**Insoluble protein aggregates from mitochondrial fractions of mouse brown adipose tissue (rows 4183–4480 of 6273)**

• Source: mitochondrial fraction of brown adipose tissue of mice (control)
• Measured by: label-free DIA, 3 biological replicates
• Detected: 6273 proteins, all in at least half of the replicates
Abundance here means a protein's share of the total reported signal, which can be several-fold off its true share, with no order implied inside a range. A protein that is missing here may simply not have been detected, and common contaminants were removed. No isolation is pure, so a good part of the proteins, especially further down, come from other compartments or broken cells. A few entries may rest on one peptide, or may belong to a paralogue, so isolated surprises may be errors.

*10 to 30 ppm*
• Ablim2 – Actin-binding LIM protein 2; annotated in: cytoplasm
• Alg12 – Dol-P-Man:Man(7)GlcNAc(2)-PP-Dol alpha-1,6-mannosyltransferase; annotated in: endoplasmic reticulum
• Alg9 – Alpha-1,2-mannosyltransferase ALG9; annotated in: endoplasmic reticulum
• Amotl1 – Angiomotin-like protein 1; annotated in: cell junction and tight junction
• Ampd1 – AMP deaminase 1
• Ano8 – Anoctamin-8; annotated in: cell membrane
• Arfip2 – Arfaptin-2; annotated in: Golgi
• Arg1 – Arginase-1; annotated in: cytoplasm and cytoplasmic granule
• Atg2a – Autophagy-related protein 2 homolog A; annotated in: preautophagosomal structure membrane and lipid droplet
• C9 – Complement component C9; annotated in: secreted and target cell membrane
• Ca1 – Carbonic anhydrase 1; annotated in: cytoplasm
• Ccpg1 – Cell cycle progression protein 1; annotated in: cytoplasmic granule membrane
• Cd55 – Complement decay-accelerating factor, GPI-anchored; annotated in: cell membrane
• Cd82 – CD82 antigen; annotated in: cell membrane and cytoplasmic vesicle
• Celf2 – CUGBP Elav-like family member 2; annotated in: nucleus and cytoplasm
• Chst15 – Carbohydrate sulfotransferase 15; annotated in: Golgi
• Ciao3 – Cytosolic iron-sulfur assembly component 3
• Clcc1 – Chloride channel CLIC-like protein 1; annotated in: endoplasmic reticulum
• Clcn3 – H(+)/Cl(-) exchange transporter 3; annotated in: cytoplasmic vesicle and secretory vesicle membrane
• Commd5 – COMM domain-containing protein 5; annotated in: nucleus and cytoplasm
• Coq2 – 4-hydroxybenzoate polyprenyltransferase, mitochondrial; annotated in: mitochondrion
• Cpm – Carboxypeptidase M; annotated in: cell membrane
• Cpne2 – Copine-2; annotated in: cytoplasm and nucleus
• Crip2 – Cysteine-rich protein 2
• Ctbp1 – C-terminal-binding protein 1; annotated in: cytoplasm and nucleus
• Ddah1 – N(G),N(G)-dimethylarginine dimethylaminohydrolase 1
• Ddx41 – Probable ATP-dependent RNA helicase DDX41; annotated in: nucleus and cytoplasm
• Dmd – Dystrophin; annotated in: cell membrane and sarcolemma
• Dnaaf5 – Dynein axonemal assembly factor 5; annotated in: cytoplasm and cytoplasmic granule
• Dock8 – Dedicator of cytokinesis protein 8; annotated in: cytoplasm and cell membrane
• Dyrk1a – Dual specificity tyrosine-phosphorylation-regulated kinase 1A; annotated in: nucleus
• Ece1 – Endothelin-converting enzyme 1; annotated in: cell membrane
• Efhd1 – EF-hand domain-containing protein D1; annotated in: mitochondrion
• Eif3j1 – Eukaryotic translation initiation factor 3 subunit J-A; annotated in: cytoplasm
• Eipr1 – EARP and GARP complex-interacting protein 1; annotated in: Golgi
• Emilin2 – EMILIN-2; annotated in: secreted and extracellular space
• Fap – Prolyl endopeptidase FAP; annotated in: cell surface and cell membrane
• Fbl – rRNA 2'-O-methyltransferase fibrillarin; annotated in: nucleus and nucleolus
• Fbxo22 – F-box only protein 22; annotated in: cytoplasm and myofibril
• Fbxo7 – F-box only protein 7; annotated in: cytoplasm and nucleus
• Fscn1 – Fascin; annotated in: cytoplasm and cytosol
• Fundc1 – FUN14 domain-containing protein 1; annotated in: mitochondrion
• Gbp5 – Guanylate-binding protein 5; annotated in: cytoplasmic vesicle membrane and Golgi
• Gclm – Glutamate--cysteine ligase regulatory subunit
• Gls – Glutaminase kidney isoform, mitochondrial; annotated in: mitochondrion and cytoplasm
• Gm20547 – C3/C5 convertase
• Gng5 – Guanine nucleotide-binding protein G(I)/G(S)/G(O) subunit gamma-5; annotated in: cell membrane
• Gns – N-acetylglucosamine-6-sulfatase; annotated in: lysosome
• Golim4 – Golgi integral membrane protein 4
• Gpt2 – Alanine aminotransferase 2
• Gpx7 – Glutathione peroxidase 7; annotated in: secreted
• Gtpbp2 – GTP-binding protein 2
• Hgh1 – Protein HGH1 homolog
• Hoxc6 – Homeobox protein Hox-C6; annotated in: nucleus
• Hspb6 – Heat shock protein beta-6; annotated in: cytoplasm and nucleus
• Igkv1-99 – Ig kappa chain V-II region 26-10
• Igkv9-124 – Immunoglobulin kappa chain variable 9-124
• Inpp5f – Phosphatidylinositide phosphatase SAC2; annotated in: membrane and clathrin-coated pit
• Irak1 – Interleukin-1 receptor-associated kinase 1; annotated in: cytoplasm and nucleus
• Irak3 – Interleukin-1 receptor-associated kinase 3; annotated in: cytoplasm and nucleus
• Isg15 – Ubiquitin-like protein ISG15; annotated in: cytoplasm and secreted
• Itga3 – Integrin alpha-3; annotated in: cell membrane and cell projection
• Jph2 – Junctophilin-2; annotated in: cell membrane and sarcoplasmic reticulum membrane
• Kctd21 – BTB/POZ domain-containing protein KCTD21
• Lancl2 – LanC-like protein 2; annotated in: nucleus and cytoplasm
• Lck – Proto-oncogene tyrosine-protein kinase LCK; annotated in: cell membrane and cytoplasm
• Lsm4 – U6 snRNA-associated Sm-like protein LSm4; annotated in: nucleus
• Lzic – Protein LZIC
• Map1lc3a – Microtubule-associated protein 1 light chain 3 alpha; annotated in: endomembrane system and cytoplasmic vesicle
• Map3k4 – Mitogen-activated protein kinase kinase kinase 4; annotated in: cytoplasm and perinuclear region
• Map3k6 – Mitogen-activated protein kinase kinase kinase 6
• Mcc – Mutated in colorectal cancers
• Mfap4 – Microfibril-associated glycoprotein 4; annotated in: secreted and extracellular space
• Mink1 – Misshapen-like kinase 1
• Msto1 – Protein misato homolog 1; annotated in: mitochondrion and cytoplasm
• Mtcl2 – Microtubule cross-linking factor 2; annotated in: secreted and cytoplasm
• Myg1 – MYG1 exonuclease; annotated in: nucleus and nucleoplasm
• Naglu – Alpha-N-acetylglucosaminidase
• Nde1 – Nuclear distribution protein nudE homolog 1; annotated in: cytoplasm and cytoskeleton
• Nefm – Neurofilament medium polypeptide; annotated in: cytoplasm and cytoskeleton
• Nkiras1 – NF-kappa-B inhibitor-interacting Ras-like protein 1; annotated in: cytoplasm
• Nop56 – Nucleolar protein 56; annotated in: nucleus and nucleolus
• Nudcd3 – NudC domain-containing protein 3
• Ocrl – Inositol polyphosphate 5-phosphatase OCRL; annotated in: cytoplasmic vesicle and phagosome membrane
• Olfml3 – Olfactomedin-like protein 3; annotated in: secreted
• Optn – Optineurin; annotated in: cytoplasm and perinuclear region
• Paqr9 – Membrane progesterone receptor epsilon; annotated in: cell membrane
• Parvb – Beta-parvin; annotated in: cell junction and focal adhesion
• Pdlim1 – PDZ and LIM domain protein 1; annotated in: cytoplasm and cytoskeleton
• Pdlim7 – PDZ and LIM domain protein 7; annotated in: cytoplasm and cytoskeleton
• Pex26 – Peroxisome assembly protein 26; annotated in: peroxisome
• Pof1b – Protein POF1B; annotated in: cell junction and tight junction
• Ppp5c – Serine/threonine-protein phosphatase 5; annotated in: nucleus and cytoplasm
• Ppp6r1 – Serine/threonine-protein phosphatase 6 regulatory subunit 1; annotated in: cytoplasm
• Prxl2c – Peroxiredoxin-like 2C
• Psd3 – PH and SEC7 domain-containing protein 3
• Psmb4 – Proteasome subunit beta type-4; annotated in: cytoplasm and nucleus
• Ptbp3 – Polypyrimidine tract-binding protein 3
• Ptgr2 – Prostaglandin reductase 2; annotated in: cytoplasm
• Rad23b – UV excision repair protein RAD23 homolog B; annotated in: nucleus and cytoplasm
• Rae1 – mRNA export factor; annotated in: cytoplasm and nucleus
• Rbbp7 – Histone-binding protein RBBP7; annotated in: nucleus
• Rbm14 – RNA-binding protein 14; annotated in: nucleus and nucleolus
• Rcn2 – Reticulocalbin-2; annotated in: endoplasmic reticulum
• Rgs3 – Regulator of G-protein signaling 3; annotated in: cytoplasm and cell membrane
• Rnf141 – RING finger protein 141; annotated in: membrane
• Scarb1 – Scavenger receptor class B member 1; annotated in: cell membrane and membrane
• Sec14l1 – SEC14-like protein 1; annotated in: cytoplasm and Golgi
• Sh3bgrl2 – SH3 domain-binding glutamic acid-rich-like protein 2; annotated in: nucleus
• Slc11a2 – Natural resistance-associated macrophage protein 2; annotated in: Golgi and early endosome membrane
• Slc33a1 – Acetyl-coenzyme A transporter 1; annotated in: endoplasmic reticulum
• Slc35a4 – Probable UDP-sugar transporter protein SLC35A4
• Slc38a10 – Solute carrier family 38 member 10; annotated in: membrane
• Slc7a6 – Y+L amino acid transporter 2; annotated in: cell membrane
• Slfn5 – Schlafen family member 5
• Smg8 – Nonsense-mediated mRNA decay factor SMG8
• Smtn – Smoothelin; annotated in: cytoplasm and cytoskeleton
• Snrpd1 – Small nuclear ribonucleoprotein Sm D1; annotated in: cytoplasm and cytosol
• Snx21 – Sorting nexin-21; annotated in: cytoplasmic vesicle membrane and early endosome membrane
• Spats2 – Spermatogenesis-associated serine-rich protein 2; annotated in: cytoplasm
• Sppl2a – Signal peptide peptidase-like 2A; annotated in: late endosome membrane and lysosome
• Spryd3 – SPRY domain-containing 3
• Src – Proto-oncogene tyrosine-protein kinase Src; annotated in: cell membrane and mitochondrion
• Srm – Spermidine synthase
• Stat3 – Signal transducer and activator of transcription 3; annotated in: cytoplasm and nucleus
• Stbd1 – Starch-binding domain-containing protein 1; annotated in: preautophagosomal structure membrane and endoplasmic reticulum
• Stk16 – Serine/threonine-protein kinase 16; annotated in: cytoplasm and perinuclear region
• Supt6h – Transcription elongation factor SPT6; annotated in: nucleus
• Tars3 – Threonine--tRNA ligase 2, cytoplasmic; annotated in: cytoplasm and nucleus
• Tbc1d2b – TBC1 domain family member 2B; annotated in: early endosome
• Tgfb1i1 – Transforming growth factor beta-1-induced transcript 1 protein; annotated in: cell junction and focal adhesion
• Tgfbr3 – Transforming growth factor beta receptor type 3; annotated in: cell membrane and secreted
• Tm9sf1 – Transmembrane 9 superfamily member 1; annotated in: lysosome and cytoplasmic vesicle
• Tmbim6 – Bax inhibitor 1; annotated in: endoplasmic reticulum
• Tmcc1 – Transmembrane and coiled-coil domains protein 1; annotated in: endoplasmic reticulum
• Tmem259 – Membralin; annotated in: endoplasmic reticulum
• Tpst2 – Protein-tyrosine sulfotransferase 2; annotated in: Golgi
• Trappc10 – Trafficking protein particle complex subunit 10; annotated in: Golgi
• Trappc2 – Trafficking protein particle complex subunit 2; annotated in: cytoplasm and perinuclear region
• Trim32 – E3 ubiquitin-protein ligase TRIM32; annotated in: cytoplasm
• Trit1 – tRNA dimethylallyltransferase; annotated in: mitochondrion and cytoplasm
• Tspan3 – Tetraspanin
• Ttc38 – Tetratricopeptide repeat protein 38
• Ttf2 – Transcription termination factor 2; annotated in: cytoplasm and nucleus
• Tubb2b – Tubulin beta-2B chain; annotated in: cytoplasm and cytoskeleton
• Uba7 – Ubiquitin-like modifier-activating enzyme 7; annotated in: cytoplasm and nucleus
• Ubr3 – E3 ubiquitin-protein ligase UBR3; annotated in: membrane
• Ubtf – Nucleolar transcription factor 1; annotated in: nucleus and nucleolus
• Urgcp – Up-regulator of cell proliferation; annotated in: cytoplasm and nucleus
• Uvrag – UV radiation resistance-associated protein; annotated in: late endosome and lysosome
• Vasp – Vasodilator-stimulated phosphoprotein; annotated in: cytoplasm and cytoskeleton
• Vbp1 – Prefoldin subunit 3; annotated in: cytoplasm and nucleus
• Vps37a – Vacuolar protein sorting-associated protein 37A; annotated in: late endosome membrane and nucleus
• Zgpat – Zinc finger CCCH-type with G patch domain-containing protein; annotated in: nucleus
• Zpr1 – Zinc finger protein ZPR1; annotated in: nucleus and cytoplasm
• Zswim8 – Zinc finger SWIM domain-containing protein 8; annotated in: cytoplasm and cytosol

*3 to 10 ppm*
• Aasdhppt – L-aminoadipate-semialdehyde dehydrogenase-phosphopantetheinyl transferase; annotated in: cytoplasm and cytosol
• Abhd10 – Palmitoyl-protein thioesterase ABHD10, mitochondrial; annotated in: mitochondrion
• Appl2 – DCC-interacting protein 13-beta; annotated in: early endosome membrane and nucleus
• Arl5a – ADP-ribosylation factor-like protein 5A
• Asap1 – Arf-GAP with SH3 domain, ANK repeat and PH domain-containing protein 1; annotated in: cytoplasm and membrane
• Atat1 – Alpha-tubulin N-acetyltransferase 1; annotated in: cytoplasm and membrane
• Atp1a4 – Sodium/potassium-transporting ATPase subunit alpha-4; annotated in: cell membrane
• Atp9b – Phospholipid-transporting ATPase
• Bltp3b – Bridge-like lipid transfer protein family member 3B; annotated in: cytoplasm and cytosol
• Bnip3l – BCL2/adenovirus E1B 19 kDa protein-interacting protein 3-like; annotated in: nucleus and endoplasmic reticulum
• Brap – BRCA1-associated protein; annotated in: cytoplasm
• Bub3 – Mitotic checkpoint protein BUB3; annotated in: nucleus and chromosome
• C2cd5 – C2 domain-containing protein 5; annotated in: cytoplasmic vesicle membrane and cytoplasm
• Ca2 – Carbonic anhydrase 2; annotated in: cytoplasm and cell membrane
• Cbx5 – Chromobox protein homolog 5; annotated in: nucleus and chromosome
• Cd63 – CD63 antigen; annotated in: cell membrane and lysosome
• Cep350 – Centrosome-associated protein 350; annotated in: cytoplasm and cytoskeleton
• Ciao2b – Cytosolic iron-sulfur assembly component 2B; annotated in: nucleus and cytoplasm
• Clic4 – Chloride intracellular channel protein 4; annotated in: cytoplasm and cytoskeleton
• Clk3 – Dual specificity protein kinase CLK3; annotated in: nucleus and cytoplasm
• Cnot8 – CCR4-NOT transcription complex subunit 8; annotated in: cytoplasm and nucleus
• Cog5 – Conserved oligomeric Golgi complex subunit 5; annotated in: cytoplasm and cytosol
• Coro7 – Coronin-7; annotated in: Golgi and cytoplasmic vesicle
• Cpsf1 – Cleavage and polyadenylation specificity factor subunit 1; annotated in: nucleus and nucleoplasm
• Crkl – Crk-like protein
• Cyria – CYFIP-related Rac1 interactor A; annotated in: membrane
• Dctn3 – Dynactin subunit 3; annotated in: cytoplasm and cytoskeleton
• Ddx56 – Probable ATP-dependent RNA helicase DDX56; annotated in: nucleus and nucleolus
• Dennd6a – Protein DENND6A; annotated in: recycling endosome and cytoplasm
• Dock11 – Dedicator of cytokinesis protein 11
• Dpysl4 – Dihydropyrimidinase-related protein 4; annotated in: cytoplasm
• Dtymk – Thymidylate kinase
• Eef1e1 – Eukaryotic translation elongation factor 1 epsilon-1; annotated in: cytoplasm and nucleus
• Eftud2 – 116 kDa U5 small nuclear ribonucleoprotein component; annotated in: nucleus
• Eif3h – Eukaryotic translation initiation factor 3 subunit H; annotated in: cytoplasm
• Engase – Cytosolic endo-beta-N-acetylglucosaminidase; annotated in: cytoplasm and cytosol
• Enpp3 – Ectonucleotide pyrophosphatase/phosphodiesterase family member 3; annotated in: cell membrane and apical cell membrane
• Enpp6 – Glycerophosphocholine cholinephosphodiesterase ENPP6; annotated in: cell membrane
• Epm2a – Laforin; annotated in: cytoplasm and endoplasmic reticulum
• Erlec1 – Endoplasmic reticulum lectin 1; annotated in: endoplasmic reticulum
• Fam89b – Leucine repeat adapter protein 25; annotated in: cytoplasm and cell projection
• Fer – Tyrosine-protein kinase Fer; annotated in: cytoplasm and cytoskeleton
• Fhip2b – FHF complex subunit HOOK-interacting protein 2B
• Fmo2 – Dimethylaniline monooxygenase [N-oxide-forming] 2; annotated in: microsome membrane and endoplasmic reticulum
• Fn3krp – Ketosamine-3-kinase
• Fzd7 – Frizzled-7; annotated in: cell membrane and endosome membrane
• Gas7 – Growth arrest-specific protein 7
• Gatad2a – Transcriptional repressor p66 alpha; annotated in: nucleus and chromosome
• Gc – Vitamin D-binding protein; annotated in: secreted
• Glmn – Glomulin
• Gpn1 – GPN-loop GTPase 1; annotated in: cytoplasm and nucleus
• Gstm5 – Glutathione S-transferase Mu 5; annotated in: cytoplasm
• Haus5 – HAUS augmin-like complex subunit 5; annotated in: cytoplasm and cytoskeleton
• Hbb-bh0/Hbb-bh1 – Hemoglobin subunit beta-H0
• Hnrnpa1 – Heterogeneous nuclear ribonucleoprotein A1; annotated in: nucleus and cytoplasm
• Hnrnpr – Heterogeneous nuclear ribonucleoprotein R
• Hyal2 – Hyaluronidase-2; annotated in: cell membrane
• Ifi47 – GTP-binding protein
• Ikbkg – NF-kappa-B essential modulator; annotated in: cytoplasm and nucleus
• Inhca – Inhibitor of carbonic anhydrase; annotated in: secreted
• Kcnb1 – Potassium voltage-gated channel subfamily B member 1; annotated in: cell membrane and perikaryon
• Kif3b – Kinesin-like protein KIF3B; annotated in: cytoplasm and cytoskeleton
• Klhl41 – Kelch-like protein 41; annotated in: cytoplasm and cytoskeleton
• Ldb3 – LIM domain-binding protein 3
• Met – Hepatocyte growth factor receptor; annotated in: membrane
• Mettl9 – Protein-L-histidine N-pros-methyltransferase; annotated in: endoplasmic reticulum and mitochondrion
• Mif4gd – MIF4G domain-containing protein; annotated in: cytoplasm and nucleus
• Mogat1 – 2-acylglycerol O-acyltransferase 1; annotated in: endoplasmic reticulum
• Msh6 – DNA mismatch repair protein Msh6; annotated in: nucleus and chromosome
• Mthfs – 5-formyltetrahydrofolate cyclo-ligase; annotated in: cytoplasm
• Mttp – Microsomal triglyceride transfer protein large subunit; annotated in: endoplasmic reticulum and Golgi
• Mybbp1a – Myb-binding protein 1A; annotated in: nucleus and nucleolus
• Myh3 – Myosin-3; annotated in: cytoplasm and myofibril
• Naa16 – N-alpha-acetyltransferase 16, NatA auxiliary subunit
• Nme6 – Nucleoside diphosphate kinase 6
• Nudt18 – 8-oxo-dGDP phosphatase NUDT18
• Nup98 – Nuclear pore complex protein Nup96
• Oga – Protein O-GlcNAcase; annotated in: cytoplasm and nucleus
• Osbpl1a – Oxysterol-binding protein-related protein 1; annotated in: late endosome
• Osbpl6 – Oxysterol-binding protein-related protein 6; annotated in: nucleus and cytoplasm
• Osmr – Oncostatin-M-specific receptor subunit beta; annotated in: membrane
• P01644 – Ig kappa chain V-V region HP R16.7
• P01675 – Ig kappa chain V-VI region XRPC 44
• Pdgfra – Platelet-derived growth factor receptor alpha; annotated in: cell membrane and cell projection
• Pgghg – Protein-glucosylgalactosylhydroxylysine glucosidase
• Phax – Phosphorylated adapter RNA export protein; annotated in: nucleus and nucleoplasm
• Pi4kb – Phosphatidylinositol 4-kinase beta; annotated in: endomembrane system and mitochondrion
• Pik3cd – Phosphatidylinositol 4,5-bisphosphate 3-kinase catalytic subunit delta isoform; annotated in: cytoplasm
• Pla2g7 – Platelet-activating factor acetylhydrolase; annotated in: secreted and extracellular space
• Plekhm1 – Pleckstrin homology domain-containing family M member 1; annotated in: autolysosome membrane and endosome membrane
• Pofut1 – GDP-fucose protein O-fucosyltransferase 1; annotated in: endoplasmic reticulum
• Ppcs – Phosphopantothenate--cysteine ligase
• Ppp2r5e – Serine/threonine-protein phosphatase 2A 56 kDa regulatory subunit epsilon isoform; annotated in: cytoplasm
• Prkd3 – Serine/threonine-protein kinase D3; annotated in: cytoplasm and membrane
• Psph – Phosphoserine phosphatase; annotated in: cytoplasm and cytosol
• Ptgis – Prostacyclin synthase; annotated in: endoplasmic reticulum
• Q8BN57 – Protein C3orf33 homolog; annotated in: membrane
• Qtrt1 – Queuine tRNA-ribosyltransferase catalytic subunit 1; annotated in: cytoplasm and mitochondrion
• Rab11fip2/Rab11fip1 – Rab11 family-interacting protein 2; annotated in: cell membrane and recycling endosome membrane
• Raf1 – RAF proto-oncogene serine/threonine-protein kinase; annotated in: cytoplasm and cell membrane
• Rarres2 – Retinoic acid receptor responder protein 2; annotated in: secreted
• Raver1 – Ribonucleoprotein PTB-binding 1; annotated in: nucleus and cytoplasm
• Rbm26 – RNA-binding protein 26
• Retreg2 – Reticulophagy regulator 2; annotated in: endoplasmic reticulum
• Rlig1 – RNA ligase 1
• Rnf167 – E3 ubiquitin-protein ligase RNF167; annotated in: lysosome and endosome membrane
• rp9 – Retinitis pigmentosa 9 protein homolog; annotated in: nucleus
• Rubcn – Run domain Beclin-1-interacting and cysteine-rich domain-containing protein; annotated in: late endosome and lysosome
• Sec23ip – SEC23-interacting protein; annotated in: cytoplasmic vesicle and copii-coated vesicle membrane
• Septin5 – Septin-5; annotated in: cytoplasm and cytoskeleton
• Sipa1l3 – Signal-induced proliferation-associated 1-like protein 3; annotated in: apical cell membrane
• Slc35b2 – Adenosine 3'-phospho 5'-phosphosulfate transporter 1; annotated in: Golgi
• Smarca2 – SWI/SNF-related matrix-associated actin-dependent regulator of chromatin subfamily A member 2; annotated in: nucleus
• Smcr8 – Guanine nucleotide exchange protein SMCR8; annotated in: cytoplasm and nucleus
• Smug1 – Single-strand selective monofunctional uracil DNA glycosylase; annotated in: nucleus
• St3gal1 – CMP-N-acetylneuraminate-beta-galactosamide-alpha-2,3-sialyltransferase 1; annotated in: Golgi and secreted
• St7 – Suppressor of tumorigenicity 7 protein; annotated in: membrane
• St7l – Suppressor of tumorigenicity 7 protein-like; annotated in: membrane
• Stambpl1 – AMSH-like protease
• Tbc1d10b – TBC1 domain family member 10B; annotated in: cytoplasm
• Tbck – TBC domain-containing protein kinase-like protein; annotated in: cytoplasm and cytoskeleton
• Tfcp2 – Alpha-globin transcription factor CP2; annotated in: nucleus
• Tlr8 – Toll-like receptor 8; annotated in: endosome membrane
• Tmem134 – Transmembrane protein 134; annotated in: membrane and cytoplasm
• Tmem30a – Cell cycle control protein 50A; annotated in: membrane and cell membrane
• Top2b – DNA topoisomerase 2-beta; annotated in: nucleus and nucleolus
• Tprg1l – Tumor protein p63-regulated gene 1-like protein; annotated in: cytoplasmic vesicle and secretory vesicle
• Trappc13 – Trafficking protein particle complex subunit 13
• Trappc6a – Trafficking protein particle complex subunit 6A; annotated in: Golgi and endoplasmic reticulum
• Trpm7 – Transient receptor potential cation channel subfamily M member 7; annotated in: cell membrane and cytoplasmic vesicle membrane
• Tspan4 – Tetraspanin-4; annotated in: membrane
• Ttc19 – Tetratricopeptide repeat protein 19, mitochondrial; annotated in: mitochondrion
• Ttll12 – Tubulin--tyrosine ligase-like protein 12; annotated in: cytoplasm and midbody
• Ubxn6 – UBX domain-containing protein 6; annotated in: cytoplasm and cytosol
• Usp47 – Ubiquitin carboxyl-terminal hydrolase 47; annotated in: cytoplasm
• Vps54 – Vacuolar protein sorting-associated protein 54; annotated in: Golgi and membrane
• Wasl – Actin nucleation-promoting factor WASL; annotated in: cytoplasm and cytoskeleton
• Wdr41 – WD repeat-containing protein 41; annotated in: cytoplasm
• Wwox – WW domain-containing oxidoreductase; annotated in: cytoplasm and nucleus
• Xrcc6 – X-ray repair cross-complementing protein 6; annotated in: nucleus and chromosome
• Zc3h7a – Zinc finger CCCH type-containing 7 A
• Zer1 – Protein zer-1 homolog